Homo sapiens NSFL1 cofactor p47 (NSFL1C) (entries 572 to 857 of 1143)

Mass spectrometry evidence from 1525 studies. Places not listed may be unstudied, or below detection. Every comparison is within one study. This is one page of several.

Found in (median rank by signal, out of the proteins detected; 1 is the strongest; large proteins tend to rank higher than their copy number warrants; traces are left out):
* occipital cortex  rank 980 of 3800 (1 study)
* SUIT-2 cells  rank 760 of 2300 (2 studies, 700 to 830)
* urinary bladder  rank 1100 of 4600 (1 study)
* CD34+ bone marrow cells  rank 1000 of 4100 (1 study)
* pancreatic islets  rank 1100 of 4700 (3 studies, 1000 to 1900)
* astrocytes (Homo sapiens with Human immunodeficiency virus 1 with Severe acute respiratory syndrome coronavirus 2)  rank 1200 of 5600 (1 study)
* HSB-2 cells  rank 930 of 3300 (1 study)
* adipose tissue mast cells  rank 880 of 3000 (1 study)
* monocyte-derived macrophages  rank 1100 of 4300 (9 studies, middle half 1000 to 1100)
* SNU-475 cells  rank 520 of 1000 (1 study)
* HCC1937 cells  rank 1000 of 4100 (1 study)
* MO3.13 cells  rank 720 of 2000 (3 studies, 640 to 1100)
* MDA-MB-435 cells  rank 730 of 2000 (1 study)
* H4 cells  rank 1200 of 5100 (1 study)
* HPAC cells  rank 800 of 2400 (3 studies, 710 to 870)
* thyroid gland  rank 1000 of 4000 (3 studies, 660 to 1100)
* WI-38 cells  rank 820 of 2500 (1 study)
* 1BR3-hTERT cells  rank 1400 of 7400 (1 study)
* HPNE cells  rank 1200 of 4900 (1 study)
* NCI-H660 cells  rank 1600 of 9500 (1 study)
* subcutaneous adipose tissue  rank 920 of 3100 (4 studies, 580 to 1200)
* mature monocyte-derived dendritic cells (Homo sapiens with human herpesvirus 2)  rank 1000 of 3800 (1 study)
* oral squamous cell carcinoma  rank 1100 of 4600 (1 study)
* regulatory T cells  rank 920 of 3100 (1 study)
* LN-229 cells  rank 740 of 2000 (2 studies, 460 to 1000)
* NALM-6 cells  rank 1500 of 8100 (1 study)
* mammary epithelial and breast cancer cell lines  rank 1100 of 4300 (1 study)
* differentiated neural progenitor cells  rank 1300 of 5900 (1 study)
* conventional CD4+ T cells  rank 910 of 3000 (1 study)
* glomerulus  rank 720 of 1800 (4 studies, 580 to 1200)
* urothelial cells (Homo sapiens with BK polyomavirus)  rank 1500 of 7500 (1 study)
* HFFF-TERT fibroblasts (Homo sapiens with Human betaherpesvirus 5)  rank 1400 of 7000 (2 studies, 940 to 1900)
* ileum  rank 1000 of 3500 (1 study)
* 786-O cells  rank 740 of 1900 (2 studies, 540 to 940)
* LM3 cells  rank 1200 of 5300 (1 study)
* HFF-1 cells  rank 1200 of 4700 (4 studies, 1100 to 1900)
* Huh7 xenograft tumor (Homo sapiens with Mus musculus)  rank 1100 of 4400 (1 study)
* neutrophils  rank 940 of 3100 (4 studies, 550 to 1300)
* pancreatic stroma  rank 1200 of 5300 (1 study)
* MIA PaCa-2 cells  rank 1200 of 5200 (12 studies, middle half 970 to 1500)
* LUHMES cells  rank 1200 of 4700 (2 studies, 1100 to 1200)
* monocyte-derived mature dendritic cells (Homo sapiens with Human alphaherpesvirus 1)  rank 1100 of 3900 (1 study)
* HepAD38 cells  rank 1100 of 4400 (1 study)
* pancreas  rank 1000 of 3600 (6 studies, 470 to 2400)
* nucleus pulposus  rank 500 of 830 (1 study)
* epiretinal membrane  rank 580 of 1200 (1 study)
* urothelial cells  rank 1500 of 7500 (1 study)
* colon goblet cells  rank 1400 of 6800 (1 study)
* AML cells  rank 1300 of 6000 (3 studies, 1300 to 1500)
* renal proximal tubular epithelial cells (Homo sapiens with BK polyomavirus)  rank 1500 of 7500 (1 study)
* AGS cells  rank 1300 of 5300 (3 studies, 410 to 1300)
* OCI-AML2 cells  rank 1300 of 5200 (2 studies, 920 to 1600)
* CD3+ T cells  rank 960 of 3100 (1 study)
* blood neutrophils  rank 1000 of 3500 (10 studies, middle half 920 to 1400)
* ChiPS4 cells  rank 1100 of 3900 (1 study)
* RMG-1 cells  rank 880 of 2500 (1 study)
* gastric tumor tissue immune cells  rank 700 of 1600 (1 study)
* lymph node  rank 780 of 2000 (1 study)
* Ewing sarcoma xenograft tumors (Homo sapiens with Mus musculus)  rank 1300 of 5600 (1 study)
* skin fibroblasts  rank 1100 of 3900 (8 studies, middle half 850 to 1200)
* pancreatic duct-like organoids  rank 1300 of 5200 (2 studies, 1200 to 1300)
* cerebellar cortex  rank 590 of 1100 (2 studies, 270 to 920)
* MRC-5 cells  rank 1200 of 4700 (2 studies, 900 to 1500)
* HEK293T cells (Homo sapiens with Human immunodeficiency virus 1)  rank 500 of 800 (1 study)
* medulla oblongata  rank 950 of 2900 (1 study)
* SKM-1 cells  rank 1400 of 6000 (1 study)
* SK-N-SH cells (Homo sapiens with Japanese encephalitis virus)  rank 1000 of 3200 (1 study)
* renal proximal tubular epithelial cells  rank 1500 of 7500 (1 study)
* LS180 cells  rank 1800 of 11000 (1 study)
* oral squamous cell carcinoma tissue  rank 730 of 1700 (1 study)
* aortic valve  rank 1100 of 3800 (1 study)
* peripheral blood leukemia cells  rank 1300 of 5600 (3 studies, 1300 to 1500)
* cardiac fibroblasts  rank 1000 of 3200 (2 studies, 890 to 1100)
* RPE1 cells  rank 1100 of 3800 (4 studies, 860 to 1300)
* muscle-tendon tissue  rank 970 of 3000 (1 study)
* iPSC-derived endothelial cells  rank 1500 of 6700 (1 study)
* pancreatic ductal adenocarcinoma xenograft (Homo sapiens with Mus musculus)  rank 940 of 2800 (1 study)
* bone marrow mesenchymal stem cells  rank 1100 of 4000 (3 studies, 640 to 1600)
* duodenum  rank 650 of 1300 (2 studies, 540 to 760)
* interventricular septum  rank 1300 of 5400 (1 study)
* H1792 cells  rank 970 of 2900 (1 study)
* endometrium  rank 1100 of 4000 (1 study)
* ES-2 cells  rank 1300 of 4800 (1 study)
* PeTa cells  rank 1100 of 3700 (1 study)
* iPSC-derived astrocytes  rank 1500 of 6800 (4 studies, 660 to 4600)
* MOLT-16 cells  rank 1100 of 3400 (1 study)
* heart  rank 1100 of 3500 (4 studies, 550 to 1400)
* bone marrow  rank 1100 of 3800 (2 studies, 1000 to 1300)
* bone marrow mesenchymal stromal cells  rank 1300 of 4800 (2 studies, 1100 to 1400)
* bone marrow mesenchymal progenitor cells  rank 1100 of 3500 (1 study)
* patient-derived glioblastoma cells  rank 1200 of 4100 (1 study)
* MDA-MB-415 cells  rank 1200 of 4000 (1 study)
* RERF-LC-KJ cells  rank 1000 of 3300 (1 study)
* UPMD2 cells  rank 1000 of 3200 (1 study)
* podocytes  rank 910 of 2400 (1 study)
* NLF cells  rank 1100 of 3600 (1 study)
* SK-N-SH cells (Homo sapiens with West Nile virus)  rank 1000 of 3200 (1 study)
* iPS cells  rank 1100 of 3400 (5 studies, 990 to 1200)
* prostate tumor xenograft  rank 720 of 1500 (1 study)
* myocardium  rank 990 of 2800 (1 study)
* dermis  rank 930 of 2500 (2 studies, 840 to 1000)
* high-grade glioma  rank 1100 of 3500 (2 studies, 830 to 1400)
* surgical drain fluid  rank 760 of 1700 (1 study)
* liver  rank 1300 of 4700 (21 studies, middle half 930 to 1500)
* amnion  rank 860 of 2100 (1 study)
* HFF-1 cells (Homo sapiens with Monkeypox virus)  rank 1000 of 3000 (1 study)
* MCF-7 cells  rank 1300 of 4800 (28 studies, middle half 1100 to 1700)
* anus  rank 950 of 2600 (1 study)
* HCT-15 cells  rank 1400 of 5900 (2 studies, 260 to 2600)
* breast  rank 960 of 2600 (3 studies, 960 to 1200)
* testicular peritubular cells  rank 950 of 2600 (2 studies, 670 to 1200)
* 3D intestinal model  rank 620 of 1100 (1 study)
* carotid artery  rank 880 of 2200 (1 study)
* SU-DIPGXIII cells  rank 970 of 2600 (1 study)
* SK-N-SH cells  rank 1100 of 3300 (1 study)
* KGN cells  rank 1200 of 4100 (3 studies, 1100 to 1200)
* UMRC-2 cells  rank 930 of 2400 (1 study)
* coronary artery smooth muscle cells  rank 1200 of 3800 (1 study)
* skin mast cells  rank 1000 of 2900 (1 study)
* type 2 skeletal muscle fibers  rank 830 of 1900 (1 study)
* esophageal epithelium  rank 960 of 2500 (1 study)
* cardiac organoids  rank 1400 of 5200 (2 studies, 1300 to 1500)
* olfactory neuroepithelial cells  rank 1000 of 2900 (1 study)
* colorectal tumor  rank 1200 of 4000 (5 studies, 910 to 1300)
* Huh1 cells  rank 1500 of 5900 (2 studies, 1000 to 1900)
* neuroblastoma cells  rank 760 of 1600 (3 studies, 400 to 1100)
* adrenal medulla  rank 950 of 2400 (1 study)
* temporal cortex  rank 1300 of 4800 (2 studies, 1200 to 1500)
* IMR-90 cells  rank 1700 of 7500 (1 study)
* NCM460 cells  rank 710 of 1300 (1 study)
* WaGa cells (Homo sapiens with Merkel cell polyomavirus)  rank 1200 of 4200 (1 study)
* sonicate fluid  rank 840 of 1900 (2 studies, 650 to 1000)
* fibroblastic foci  rank 1000 of 2700 (1 study)
* infrarenal aorta  rank 940 of 2300 (1 study)
* sweat  rank 590 of 920 (2 studies)
* hepatocyte spheroids  rank 1100 of 3200 (3 studies, 970 to 1600)
* ovarian carcinoma  rank 1300 of 4400 (1 study)
* brown adipocytes  rank 1100 of 3100 (1 study)
* HD-MB03 cells  rank 1300 of 4300 (2 studies, 750 to 1800)
* dentate gyrus  rank 1400 of 4900 (1 study)
* thoracic aorta  rank 1600 of 6800 (1 study)
* HEK293T cells (Homo sapiens with Human immunodeficiency virus 2)  rank 560 of 810 (1 study)
* sperm  rank 1000 of 2600 (9 studies, middle half 840 to 1700)
* T-ALL cells  rank 1400 of 4800 (2 studies, 1200 to 1600)
* KYSE-270 cells  rank 1800 of 8300 (1 study)
* bronchoalveolar lavage fluid  rank 870 of 1900 (4 studies, 450 to 2100)
* hepatocytes  rank 1200 of 3500 (7 studies, 850 to 1700)
* NCI-H929 cells  rank 1800 of 8500 (1 study)
* tonsil  rank 1200 of 3600 (2 studies, 900 to 1500)
* white matter  rank 1100 of 3100 (4 studies, 530 to 1300)
* SK-N-BE(2) cells  rank 1600 of 6600 (2 studies, 1200 to 2100)
* SW1710 cells  rank 1000 of 2500 (1 study)
* endometrial organoids  rank 650 of 1100 (1 study)
* LM2 cells  rank 1700 of 7400 (1 study)
* enteroids  rank 1600 of 6300 (1 study)
* colon organoids  rank 1200 of 3300 (3 studies, 670 to 1500)
* ascending colon  rank 960 of 2300 (1 study)
* kidney  rank 1100 of 3000 (9 studies, middle half 820 to 1400)
* endometrial stromal cells  rank 720 of 1300 (1 study)
* hepatic stellate cells  rank 1600 of 6400 (1 study)
* chorionic villi  rank 790 of 1500 (1 study)
* bone marrow stromal cells  rank 1100 of 2800 (2 studies, 700 to 1500)
* cardiac microtissue  rank 1200 of 3300 (1 study)
* dermal interstitial fluid  rank 740 of 1300 (1 study)
* type 1 skeletal muscle fibers  rank 900 of 1900 (1 study)
* gingival crevicular fluid  rank 610 of 880 (1 study)
* visceral adipose tissue  rank 980 of 2300 (3 studies, 810 to 1300)
* maternal-fetal contact region  rank 720 of 1200 (1 study)
* EGI-1 cells  rank 1600 of 5800 (1 study)
* RC-K8 cells  rank 1800 of 7800 (1 study)
* triple-negative breast cancer cells  rank 990 of 2300 (1 study)
* nasal secretions  rank 780 of 1400 (1 study)
* differentiated SH-SY5Y cells  rank 770 of 1300 (1 study)
* D283 Med cells  rank 2100 of 9600 (1 study)
* placenta barrier model  rank 1800 of 7000 (1 study)
* thyroid  rank 930 of 1900 (3 studies, 520 to 1300)
* CuFi-5 cells  rank 1300 of 3700 (1 study)
* right atrial appendage  rank 1300 of 3900 (1 study)
* SF188 cells  rank 1100 of 2800 (1 study)
* epithelium overlying fibroblastic foci  rank 1100 of 2500 (1 study)
* temporal artery  rank 1400 of 4200 (1 study)
* colon mucosa  rank 1300 of 3700 (4 studies, 880 to 1500)
* peripheral blood AML blasts  rank 1600 of 5500 (1 study)
* pleura  rank 1600 of 5500 (1 study)
* low-density neutrophils  rank 1200 of 3200 (1 study)
* ML-2 cells  rank 1700 of 5800 (1 study)
* foreskin fibroblasts  rank 1200 of 3000 (3 studies, 720 to 1300)
* placenta  rank 880 of 1600 (3 studies, 730 to 890)
* Hs68 cells  rank 750 of 1200 (1 study)
* exocrine pancreas parenchyma  rank 1100 of 2500 (1 study)
* IMR-32 cells  rank 1200 of 3200 (1 study)
* 143B cells  rank 1500 of 4500 (1 study)
* right ventricle myocardium  rank 1100 of 2600 (1 study)
* THP-1 cells  rank 1500 of 4400 (17 studies, middle half 1200 to 2000)
* seminal vesicle  rank 960 of 1800 (1 study)
* upper respiratory tract swabs (Homo sapiens with Severe acute respiratory syndrome coronavirus 2)  rank 780 of 1200 (1 study)
* ovary  rank 1400 of 3600 (2 studies, 1300 to 1400)
* 92-1 cells  rank 1200 of 2900 (1 study)
* QH cells  rank 1300 of 3500 (1 study)
* drain fluid  rank 870 of 1500 (1 study)
* CD4+ CAR-T cells  rank 1600 of 5100 (1 study)
* SGBS preadipocytes  rank 1200 of 2600 (1 study)
* middle temporal gyrus  rank 1300 of 3200 (1 study)
* Tig120 fibroblasts  rank 1300 of 3500 (1 study)
* SK-N-BE(2)-C cells  rank 1600 of 4700 (1 study)
* VM-Cub-1 cells  rank 1100 of 2400 (1 study)
* MKN cells  rank 1100 of 2200 (1 study)
* MKL-1 cells (Homo sapiens with Merkel cell polyomavirus)  rank 1500 of 3900 (1 study)
* iPSC-derived cardiac cells  rank 1900 of 6800 (1 study)
* cytotrophoblast progenitor cells  rank 1300 of 2900 (1 study)
* mesangial cells  rank 1900 of 6800 (1 study)
* primary hepatocytes  rank 1700 of 4900 (3 studies, 1000 to 1900)
* paraganglioma  rank 1400 of 3500 (1 study)
* KM12SM cells  rank 1900 of 6700 (1 study)
* mature scar  rank 890 of 1400 (1 study)
* cancer-associated fibroblasts  rank 1900 of 6700 (2 studies, 1300 to 2600)
* kidney cortex  rank 1300 of 3100 (3 studies, 500 to 1400)
* carotid atherosclerotic plaque  rank 1300 of 3000 (2 studies, 710 to 1900)
* limbal epithelial stem cells  rank 1500 of 4100 (1 study)
* SEM cells  rank 2200 of 8100 (1 study)
* occipital artery  rank 1600 of 4200 (1 study)
* BE(2)-C cells  rank 1800 of 5400 (2 studies, 880 to 2700)
* NIH:OVCAR-3 cells  rank 1700 of 4900 (1 study)
* KM12C cells  rank 2000 of 6800 (1 study)
* sensorimotor cortex  rank 1400 of 3200 (1 study)
* OCI-AML3 cells  rank 1600 of 4300 (3 studies, 1200 to 2500)
* intestinal epithelial cell monolayers  rank 1800 of 5500 (1 study)
* H441 cells  rank 2200 of 7700 (2 studies)
* air-liquid interface bronchial epithelial cultures (Homo sapiens with Rhinovirus C)  rank 1100 of 1900 (1 study)
* CHLA-266 cells  rank 1300 of 2700 (1 study)
* H226 cells  rank 1400 of 3100 (1 study)
* NUGC cells  rank 1200 of 2200 (1 study)
* trigeminal ganglion  rank 1200 of 2300 (1 study)
* gastric tumor stroma  rank 1000 of 1500 (1 study)
* valve interstitial cells  rank 2300 of 7600 (1 study)
* SK-N-BE(2) cells (Homo sapiens with Human alphaherpesvirus 3)  rank 2000 of 5600 (1 study)
* KM12 cells  rank 2000 of 5500 (2 studies, 1600 to 2300)
* craniopharyngioma  rank 1600 of 3600 (1 study)
* HEK293T cells (Homo sapiens with Severe acute respiratory syndrome coronavirus 2)  rank 1900 of 5200 (1 study)
* semen  rank 1100 of 1800 (1 study)
* SaOS-2 cells  rank 2000 of 5400 (2 studies, 1800 to 2100)
* SU.86.86 cells  rank 2400 of 7900 (1 study)
* CD8+ CAR-T cells  rank 2200 of 6400 (1 study)
* OVSAHO cells  rank 1900 of 5000 (1 study)
* placental villi  rank 1500 of 3200 (1 study)
* CD8+ T cell clones  rank 1500 of 2800 (1 study)
* SCaBER cells  rank 2000 of 5400 (1 study)
* OV231 cells  rank 2400 of 7200 (1 study)
* patient-derived tumoroids  rank 2300 of 6600 (1 study)
* macrophages  rank 1700 of 3600 (2 studies, 1200 to 2200)
* A673 cells  rank 2200 of 5900 (2 studies, 920 to 3400)
* lung alveoli  rank 1200 of 1700 (1 study)
* circulating osteoprogenitor cells  rank 1500 of 2900 (1 study)
* induced hepatocytes  rank 2200 of 5900 (1 study)
* placental villi (Homo sapiens with Zika virus)  rank 1600 of 3200 (1 study)
* HFFF2 cells (Homo sapiens with Human betaherpesvirus 5)  rank 2400 of 6800 (1 study)
* HSMM-C3 cells  rank 1900 of 4100 (1 study)
* HFFF2 cells  rank 2400 of 6700 (1 study)
* prostate  rank 1500 of 2500 (3 studies, 1100 to 1600)
* appendix  rank 1300 of 2000 (1 study)
* Purkinje cells  rank 1700 of 3400 (1 study)
* fibroblasts (Homo sapiens with Human betaherpesvirus 5)  rank 2500 of 6900 (1 study)
* NCI-H292 cells  rank 2300 of 6000 (1 study)
* MDA-MB-231-LM2 cells  rank 2200 of 5600 (1 study)
* transplanted colon organoids  rank 2000 of 4700 (1 study)
* HCCLM3 cells  rank 2300 of 5800 (1 study)
* OKF6/TERT1 cells  rank 2000 of 4100 (1 study)
* adipose-derived stem cells  rank 1700 of 3100 (1 study)
* THP-1 macrophages  rank 2200 of 5200 (8 studies, middle half 1800 to 2500)
* HepaRG cells  rank 1500 of 2400 (1 study)
* KURAMOCHI cells  rank 2200 of 5100 (1 study)
* diffuse intrinsic pontine glioma cells  rank 1800 of 3300 (1 study)
* bile duct  rank 2100 of 4600 (1 study)
* THP-1 cells (Homo sapiens with Semliki Forest virus)  rank 2200 of 4900 (1 study)
* entorhinal cortex  rank 2200 of 4800 (1 study)
* PEO1 cells  rank 2500 of 6300 (1 study)
* brainstem  rank 2000 of 4000 (1 study)
* BT12 cells  rank 1600 of 2400 (1 study)
* SCC-25 cells  rank 1900 of 3300 (1 study)
* meninges  rank 1800 of 3100 (1 study)
* TIG-3 cells  rank 2700 of 6700 (1 study)
* N/TERT-1 keratinocytes  rank 2800 of 6900 (1 study)
* perirhinal cortex  rank 2400 of 4900 (1 study)
* HSC-6 cells  rank 2000 of 3200 (1 study)
* RH36 cells  rank 2300 of 4300 (1 study)
* iPSC-derived cardioids  rank 2400 of 4600 (1 study)